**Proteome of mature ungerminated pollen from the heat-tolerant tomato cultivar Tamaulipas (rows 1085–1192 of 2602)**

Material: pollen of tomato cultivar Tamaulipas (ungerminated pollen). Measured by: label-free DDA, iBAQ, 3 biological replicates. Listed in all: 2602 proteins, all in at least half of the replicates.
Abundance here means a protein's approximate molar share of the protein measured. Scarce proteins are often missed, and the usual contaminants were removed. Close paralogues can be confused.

1085. CQW23_23005 Solyc09g092680.4.1 Protein transport protein SEC23 (AHRD V3.3 *** A0A2G2W2H2_CAPBA) from Capsicum baccatum — 65 ppm
1086. M569_08319 Solyc10g080320.3.1 Adenylosuccinate synthetase (AHRD V3.3 *** S8CIB7_9LAMI) from Genlisea aurea — 65 ppm
1087. T459_06948 Solyc07g042220.2.1 Beta-galactosidase (AHRD V3.3 *** A0A2G3AC89_CAPAN) from Capsicum annuum — 65 ppm
1088. GLRG_04266 Solyc02g091900.4.1 Cysteine desulfurase IscS (AHRD V3.3 *** E3QE34_COLGM) from Colletotrichum graminicola — 64 ppm
1089. L195_g018441 Solyc04g012040.3.1 26S proteasome non-ATPase regulatory subunit 12-like protein (AHRD V3.3 *** A0A2K3MWS1_TRIPR) from Trifolium pratense — 64 ppm
1090. PKv Solyc12g017390.3.1 Viroid symptom modulation protein (AHRD V3.3 *** Q9M728_SOLLC) from Solanum lycopersicum — 64 ppm
1091. Solyc07g064690.1.150SribosomalproteinL34 Solyc07g064690.1.1 50S ribosomal protein L34 (AHRD V3.3 *** AT1G29040.1) — 64 ppm
1092. A0A2G3CG93 Solyc05g026310.4.1 Derlin (AHRD V3.3 *** A0A2G3CG93_CAPCH) — 64 ppm
1093. CTI12_AA490270 Solyc02g082490.4.1 Protein phosphatase 2C family protein (AHRD V3.3 *** A0A2U1LH09_ARTAN) from Artemisia annua — 64 ppm
1094. Os05g0317200 Solyc07g045290.3.1 Long chain acyl-CoA synthetase (AHRD V3.3 *** Q5W6W7_ORYSJ) from Oryza sativa — 64 ppm
1095. CQW23_30232 Solyc03g097390.3.1 Acyl-[acyl-carrier-protein] hydrolase (AHRD V3.3 *** A0A2G2VB33_CAPBA) from Capsicum baccatum — 63 ppm
1096. LOC102601054 Solyc12g010840.2.1 Ketol-acid reductoisomerase (AHRD V3.3 *** M1ADA6_SOLTU) from Solanum lycopersicum — 63 ppm
1097. GRX2 Solyc03g112770.3.1 Glutaredoxin (AHRD V3.3 *** I2FJT7_SOLTU) from Solanum lycopersicum — 63 ppm
1098. T459_04953 Solyc02g068530.5.1 UDP-N-acetylglucosamine diphosphorylase 1 (AHRD V3.11 *** tr from Capsicum annuum — 63 ppm
1099. T459_33986 Solyc03g121590.3.1 Protein ROOT HAIR DEFECTIVE 3 homolog (AHRD V3.3 *** A0A2G2XXF0_CAPAN) from Capsicum annuum — 63 ppm
1100. Solyc08g078400.3.1peroxisomalacyl-CoAoxi Solyc08g078400.3.1 peroxisomal acyl-CoA oxidase 1B — 63 ppm
1101. Solyc10g007390.3.1Proteintransportprotei Solyc10g007390.3.1 Protein transport protein Sec.1 — 63 ppm
1102. Solyc02g024050.3.1Ferredoxin--NADPreduct Solyc02g024050.3.1 Ferredoxin--NADP reductase, chloroplastic (AHRD V3.3 *** K4B553_SOLLC) — 63 ppm
1103. T459_27183 Solyc05g012340.4.1 Erlin-2 (AHRD V3.3 *** A0A2G2YD74_CAPAN) from Capsicum annuum — 62 ppm
1104. HRU1 Solyc01g059930.3.1 Adenine nucleotide alpha hydrolases-like superfamily protein (AHRD V3.3 *** Q9M9P5_ARATH) from Arabidopsis thaliana — 62 ppm
1105. CQW23_17960 Solyc07g064250.3.1 Protein disulfide-isomerase 5-4 (AHRD V3.3 *** A0A2G2WFB2_CAPBA) from Capsicum baccatum — 62 ppm
1106. Solyc11g011380.2.1glutaminesynthetase Solyc11g011380.2.1 glutamine synthetase — 62 ppm
1107. CQW23_22214 Solyc09g082520.3.1 40S ribosomal protein S3a (AHRD V3.3 *-* A0A2G2W0A0_CAPBA) from Capsicum baccatum — 61 ppm
1108. Solyc01g097120.3.1ProteinWVD2-like.1 Solyc01g097120.3.1 Protein WVD2-like.1 — 61 ppm
1109. A0A2G2VYB5 Solyc09g010950.3.1 ATP-dependent zinc metalloprotease FTSH 3, mitochondrial (AHRD V3.3 *** A0A2G2VYB5_CAPBA) from Capsicum baccatum — 61 ppm
1110. Solyc01g049680.3.1TranscriptionfactorPur Solyc01g049680.3.1 Transcription factor Pur-alpha.1 — 61 ppm
1111. PAP1 Solyc01g110060.3.1 Purple acid phosphatase (AHRD V3.3 *** A0A0C5AJS1_SOLLC) from Solanum lycopersicum — 61 ppm
1112. Solyc02g065300.1.1Leucine--tRNAligase Solyc02g065300.1.1 Leucine--tRNA ligase, cytoplasmic (AHRD V3.3 *** A0A2G3D329_CAPCH) — 61 ppm
1113. CEY00_Acc11334 Solyc06g073280.3.1 LL-diaminopimelate aminotransferase (AHRD V3.3 *** A0A2R6R247_ACTCH) from Actinidia chinensis — 61 ppm
1114. Solyc04g081490.3.1beta-tubulin Solyc04g081490.3.1 beta-tubulin — 60 ppm
1115. CTI12_AA102740 Solyc01g112160.4.1 Phosphoglycerate mutase family protein (AHRD V3.3 *** A0A2U1PWX4_ARTAN) from Artemisia annua — 60 ppm
1116. A0A1U8E220 Solyc01g008290.3.1 Dihydroorotate dehydrogenase (quinone), mitochondrial (AHRD V3.3 *** A0A1U8E220_CAPAN) from Capsicum annuum — 60 ppm
1117. Solyc02g087940.4.1coiled-coilprotein(AHR Solyc02g087940.4.1 coiled-coil protein (AHRD V3.3 *-* AT1G20770.1) — 60 ppm
1118. BVC80_1831g210 Solyc06g007497.1.1 Ubiquitin-conjugating enzyme (AHRD V3.3 *** A0A200R7K5_9MAGN) from Macleaya cordata — 60 ppm
1119. A0A2G2ZYL4 Solyc03g083610.4.1 UMP-CMP kinase (AHRD V3.3 *** A0A2G2ZYL4_CAPAN),Pfam:PF00406 from Capsicum annuum — 60 ppm
1120. CQW23_00062 Solyc08g081320.3.1 Beta-adaptin-like protein (AHRD V3.3 *** A0A2G2XJQ8_CAPBA) from Capsicum baccatum — 60 ppm
1121. L195_g001059 Solyc05g005520.1.1 Protein phosphatase inhibitor 2-like (AHRD V3.3 *** A0A2K3NNM1_TRIPR) from Trifolium pratense — 59 ppm
1122. rgga Solyc01g090190.3.1 Nuclear RNA binding protein (AHRD V3.3 *** C7TPG6_SOLTU) from Solanum lycopersicum — 59 ppm
1123. L195_g018498 Solyc02g014560.3.1 Calcium uptake protein mitochondrial-like (AHRD V3.3 *** A0A2K3MWX9_TRIPR) from Trifolium pratense — 59 ppm
1124. Solyc11g012410.2.1myo-inositolmonophosph Solyc11g012410.2.1 myo-inositol monophosphatase 3 — 59 ppm
1125. CQW23_22236 Solyc09g074970.3.1 Thiamine pyrophosphokinase (AHRD V3.3 *** A0A2G2W0D5_CAPBA) from Capsicum baccatum — 59 ppm
1126. CFOL_v3_29945 Solyc01g103680.3.1 DUF1682 domain-containing protein (AHRD V3.3 *** A0A1Q3D239_CEPFO) from Cephalotus follicularis — 59 ppm
1127. T459_06617 Solyc02g092300.1.1 50S ribosomal protein L7/L12 (AHRD V3.3 *** A0A1U8FNY5_CAPAN) from Capsicum annuum — 59 ppm
1128. Solyc12g095990.2.1RNAhelicaseDEAD40 Solyc12g095990.2.1 RNA helicase DEAD40 — 59 ppm
1129. LC_TR18227_c0_g1_i1_g.61659 Solyc01g108150.3.1 Zinc-binding alcohol dehydrogenase domain-containing protein 2 (AHRD V3.3 *** A0A1J3FLM3_NOCCA) from Noccaea caerulescens — 59 ppm
1130. BVC80_9053g63 Solyc02g083800.4.1 Cold-shock protein (AHRD V3.3 *-* A0A200RAC1_9MAGN) from Macleaya cordata — 59 ppm
1131. T459_11674 Solyc03g044430.3.1 Nicotinate phosphoribosyltransferase (AHRD V3.3 *** A0A1U8GGJ3_CAPAN) from Capsicum annuum — 59 ppm
1132. CQW23_15777 Solyc09g057660.3.1 Peptidylprolyl isomerase (AHRD V3.3 *** A0A2G2WN61_CAPBA) from Capsicum baccatum — 59 ppm
1133. At4g15755 Solyc01g099370.3.1 Calcium-dependent lipid-binding (CaLB domain) family protein (AHRD V3.3 *-* F4JK83_ARATH) from Arabidopsis thaliana — 59 ppm
1134. CQW23_24379 Solyc10g083930.2.1 Peptidyl-prolyl cis-trans isomerase (AHRD V3.3 *** A0A2G2VUK9_CAPBA) from Capsicum baccatum — 59 ppm
1135. L195_g001666 Solyc07g043560.4.1 Heat shock protein 70 kDa (AHRD V3.3 *** A0A2K3NQB8_TRIPR) from Trifolium pratense — 59 ppm
1136. Solyc11g006580.3.1RNApyrophosphohydrolas Solyc11g006580.3.1 RNA pyrophosphohydrolase (AHRD V3.3 *** RPPH_RHOS5) — 59 ppm
1137. Solyc11g010200.3.114-3-3familyproteinAF0 Solyc11g010200.3.1 14-3-3 family protein AF079104 — 58 ppm
1138. IDI Solyc04g056390.3.1 Isopentenyl-diphosphate Delta-isomerase (AHRD V3.3 *** A0A2L0V4K4_9APIA) from Trachyspermum ammi — 58 ppm
1139. CTI12_AA526000 Solyc01g091310.3.1 Transducin/WD40 repeat-like superfamily protein (AHRD V3.3 *** A0A2U1L635_ARTAN) from Artemisia annua — 58 ppm
1140. Solyc12g010400.2.1hypotheticalprotein(AH Solyc12g010400.2.1 hypothetical protein (AHRD V3.3 *-* AT2G46490.1) — 58 ppm, seen in 2 of 3
1141. T459_23466 Solyc12g005920.2.1 Fimbrin-4 (AHRD V3.3 *** A0A2G2YSR9_CAPAN) from Capsicum annuum — 58 ppm
1142. A0A2G3D7Y7 Solyc02g085050.3.1 Soluble inorganic pyrophosphatase (AHRD V3.3 *** A0A2G3D7Y7_CAPCH) — 58 ppm
1143. SCP2 Sterol carrier protein 2 from Arabidopsis thaliana — 58 ppm
1144. CPK18 Solyc10g005750.3.1 Calcium-dependent protein kinase (AHRD V3.3 *-* B2KTA9_WHEAT) from Triticum aestivum — 58 ppm
1145. CTI12_AA339210 Solyc05g052200.4.1 Protein kinase family protein with ARM repeat domain-containing protein (AHRD V3.3 *** A0A2U1MUT4_ARTAN) from Artemisia annua — 58 ppm
1146. T459_24889 Solyc10g008390.3.1 Thioredoxin (AHRD V3.3 *** A0A2G2YJA5_CAPAN) from Capsicum annuum — 58 ppm
1147. CQW23_08725 Solyc04g010230.4.1 Pectate lyase (AHRD V3.3 *** A0A2G2X9W3_CAPBA) from Capsicum baccatum — 58 ppm
1148. BVC80_1739g35 Solyc08g067480.5.1 V-ATPase proteolipid subunit (AHRD V3.11 *** tr from Macleaya cordata — 58 ppm
1149. T459_24064 Solyc12g006290.2.1 Reticulon-like protein (AHRD V3.3 *** A0A2G2YU67_CAPAN) from Capsicum annuum — 57 ppm
1150. Solyc08g081430.3.1Mitochondrialimportinn Solyc08g081430.3.1 Mitochondrial import inner membrane translocase subunit Tim.1 — 57 ppm
1151. Solyc05g055450.3.1ProteinBT.1 Solyc05g055450.3.1 Protein BT.1 — 57 ppm
1152. BVC80_8971g55 Solyc11g071870.2.1 Ubiquitin-conjugating enzyme (AHRD V3.3 *** A0A200R0U5_9MAGN) from Macleaya cordata — 57 ppm, seen in 2 of 3
1153. A0A1U8GQ51 Solyc03g094010.3.1 Glutamate dehydrogenase (AHRD V3.3 *** A0A1U8GQ51_CAPAN) from Capsicum annuum — 56 ppm
1154. A0A2G3CDP8 Solyc04g014570.3.1 Transmembrane 9 superfamily member (AHRD V3.3 *** A0A2G3CDP8_CAPCH) — 56 ppm
1155. G5DWK6 Solyc04g071880.3.1 Pyrophosphate-energized membrane proton pump (AHRD V3.3 *** G5DWK6_SILLA) from Silene latifolia — 56 ppm
1156. CQW23_12593 Solyc05g050750.1.1 Calmodulin-like protein 5 (AHRD V3.3 *** A0A2G2WT11_CAPBA) from Capsicum baccatum — 56 ppm
1157. CQW23_07016 Solyc03g063880.3.1 1-acyl-sn-glycerol-3-phosphate acyltransferase 2 (AHRD V3.3 *** A0A2G2X4X6_CAPBA) from Capsicum baccatum — 56 ppm
1158. CTI12_AA333920 Solyc04g005030.4.1 Phosphoglucosamine mutase family protein (AHRD V3.3 *** A0A2U1MUU8_ARTAN) from Artemisia annua — 56 ppm
1159. T459_25514 Solyc10g018920.2.1 Cell number regulator 6 (AHRD V3.3 *** A0A2G2YKY7_CAPAN) from Capsicum annuum — 56 ppm
1160. T459_28396 Solyc11g072010.3.1 Homoserine dehydrogenase (AHRD V3.3 *** A0A1U8EXE8_CAPAN) from Capsicum annuum — 55 ppm
1161. Solyc06g068160.3.1SNF4 Solyc06g068160.3.1 SNF4 — 55 ppm
1162. SNF1 Solyc02g067030.5.1 Non-specific serine/threonine protein kinase (AHRD V3.11 *** tr from Solanum lycopersicum — 55 ppm
1163. Solyc04g150113.2.1threonine-tRNAligase2C — 55 ppm
1164. A0A2G3CCB6 Solyc09g061230.3.1 Cytochrome b5 (AHRD V3.3 *** A0A2G3CCB6_CAPCH) — 55 ppm
1165. LOC109002294 Solyc01g104040.4.1 UDP-glucose:glycoprotein glucosyltransferase (AHRD V3.3 *** A0A2I4FV41_9ROSI) from Juglans regia — 55 ppm
1166. A0A2G3BBX7 Solyc11g070175.1.1 Pectinesterase (AHRD V3.3 *** A0A2G3BBX7_CAPCH) — 55 ppm
1167. CQW23_05504 Solyc02g089440.3.1 Hexosyltransferase (AHRD V3.3 *** A0A2G2XHQ5_CAPBA) from Capsicum baccatum — 54 ppm
1168. CQW23_08564 Solyc04g008760.3.1 Homoserine kinase (AHRD V3.3 *** A0A2G2X9A7_CAPBA) from Capsicum baccatum — 54 ppm
1169. LOC109002576 Solyc02g091890.3.1 myb-like protein X (AHRD V3.3 *-* A0A2I4FW88_9ROSI) from Juglans regia — 54 ppm
1170. CTI12_AA205540 Solyc09g066420.3.1 Ypt/Rab-GAP domain of gyp1p superfamily protein (AHRD V3.3 *** A0A2U1P1B5_ARTAN) from Artemisia annua — 54 ppm
1171. At3g59350 Solyc10g078940.2.1 Protein kinase superfamily protein (AHRD V3.3 *** A0A1I9LM53_ARATH) from Arabidopsis thaliana — 54 ppm
1172. LOC116212402 Solyc02g070510.3.1 Proteasome subunit alpha type (AHRD V3.3 *** A0A218W7U7_PUNGR) from Punica granatum — 54 ppm
1173. Q5F1U6 Solyc11g011960.2.1 UTP--glucose-1-phosphate uridylyltransferase (AHRD V3.3 *** Q5F1U6_SOLTU) from Solanum lycopersicum — 54 ppm
1174. Solyc04g014800.3.1myo-inositolmonophosph Solyc04g014800.3.1 myo-inositol monophosphatase 1 — 54 ppm
1175. CQW23_15793 Solyc06g083380.3.1 Acyl-[acyl-carrier-protein] hydrolase (AHRD V3.3 *** A0A2G2WN18_CAPBA) from Capsicum baccatum — 54 ppm
1176. Solyc04g078380.3.1MF.1 Solyc04g078380.3.1 MF.1 — 53 ppm
1177. BVC80_1829g73 Solyc08g006140.4.1 Protein kinase domain (AHRD V3.11 *** tr from Macleaya cordata — 53 ppm
1178. Solyc03g065340.3.1Alpha-1 Solyc03g065340.3.1 Alpha-1,4 glucan phosphorylase (AHRD V3.3 *** A0A2G3CMG9_CAPCH) — 53 ppm
1179. A8MR72 Solyc06g031690.4.1 Ankyrin repeat family protein (AHRD V3.3 *** A8MR72_ARATH),Pfam:PF13857 from Arabidopsis thaliana — 53 ppm
1180. LOC108998045 Solyc02g071770.3.1 oil body-associated protein 2A-like (AHRD V3.3 *** A0A2I4FEE8_9ROSI) from Juglans regia — 53 ppm
1181. L195_g034492 Solyc03g121360.1.1 Charged multivesicular body protein 1-like (AHRD V3.3 *** A0A2K3LIZ7_TRIPR) from Trifolium pratense — 53 ppm
1182. Solyc05g012070.3.1UDP-glucose:proteintra Solyc05g012070.3.1 UDP-glucose:protein transglucosylase-like protein — 53 ppm
1183. A0A2G2XRB6 Solyc01g081470.5.1 2-methoxy-6-polyprenyl-1,4-benzoquinol methylase, mitochondrial (AHRD V3.11 *** tr from Capsicum baccatum — 53 ppm
1184. A0A2G3CDP2 Solyc04g015150.4.1 Phosphoglycolate phosphatase (AHRD V3.3 *** A0A2G3CDP2_CAPCH) — 53 ppm
1185. A0A2I4GM96 Solyc02g093000.3.1 phosphatidylinositol 3,4,5-trisphosphate 3-phosphatase and protein-tyrosine-phosphatase PTEN2A-like (AHRD V3.3 *** A0A2I4GM96_9ROSI) from Juglans regia — 53 ppm
1186. BVC80_9099g180 Solyc09g066470.4.1 ABC transporter-like (AHRD V3.3 *** A0A200PW10_9MAGN) from Macleaya cordata — 53 ppm
1187. T459_08617 Solyc12g017830.3.1 Brefeldin A-inhibited guanine nucleotide-exchange protein 5 (AHRD V3.3 *** A0A2G2ZX29_CAPAN) from Capsicum annuum — 52 ppm
1188. Solyc03g071750.3.13-phosphoinositide-dep Solyc03g071750.3.1 3-phosphoinositide-dependent protein kinase.1 — 52 ppm
1189. T459_16791 Solyc06g054510.5.1 Acyl carrier protein (AHRD V3.11 *** tr from Capsicum annuum — 52 ppm
1190. Solyc07g064590.3.1inducibleplastid-lipid Solyc07g064590.3.1 inducible plastid-lipid associated protein — 52 ppm
1191. Os01g0677000 Solyc07g021020.4.1 Glyoxal oxidase-like (AHRD V3.3 *** Q8S198_ORYSJ) from Oryza sativa — 52 ppm
1192. Solyc04g071180.3.1COMPLEX.1 Solyc04g071180.3.1 COMPLEX.1 — 52 ppm